Title: VPS28-2 (Vacuolar protein sorting-associated protein 28 homolog 2), Arabidopsis thaliana [Q9S9T7]

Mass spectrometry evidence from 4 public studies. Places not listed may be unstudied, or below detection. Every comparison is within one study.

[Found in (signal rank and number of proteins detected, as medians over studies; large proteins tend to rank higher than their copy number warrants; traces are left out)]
seed  rank 3300 of 7800 (1 study)
whole plant  rank 5100 of 10000 (1 study)

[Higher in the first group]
pNHP1 line vs wild type — leaves of 28-day-old Arabidopsis thaliana plants — 3.7-fold (n=3)
pNHP2 line vs wild type — leaves of 28-day-old Arabidopsis thaliana plants — 4.3-fold (n=3)

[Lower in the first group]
nitrogen starvation vs control with nitrogen, in atg7 knockout — Arabidopsis thaliana plants — quantified only in atg7 control (n=4)